**Akkermansia muciniphila map Methionine aminopeptidase**

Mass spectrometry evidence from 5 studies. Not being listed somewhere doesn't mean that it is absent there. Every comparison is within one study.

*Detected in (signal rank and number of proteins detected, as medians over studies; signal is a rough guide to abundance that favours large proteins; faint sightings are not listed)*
- cultured cells [#420 of 1400 (3 studies, 320 to 860)]
- feces (Mus musculus with Bacteroides caecimuris with Akkermansia muciniphila) [#2100 of 3900 (1 study)]

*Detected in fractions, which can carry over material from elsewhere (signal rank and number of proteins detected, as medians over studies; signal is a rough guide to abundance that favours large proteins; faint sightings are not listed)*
- cultured cells, extracellular vesicles [#180 of 1200 (1 study)]

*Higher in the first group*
- added Akkermansia muciniphila vs Bacteroides caecimuris alone, in control mice, in feces of gnotobiotic mice colonized with Bacteroides caecimuris: quantified only in wild type, +Akkermansia (n=6)
- added Akkermansia muciniphila vs Bacteroides caecimuris alone, in Hsp60-deleted mice, in feces of gnotobiotic mice colonized with Bacteroides caecimuris: quantified only in Hsp60 deletion, +Akkermansia (n=6)

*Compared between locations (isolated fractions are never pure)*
- extracellular vesicles vs EV-free supernatant, in secreted fractions of Akkermansia muciniphila culture medium: 2.6× higher (n=3)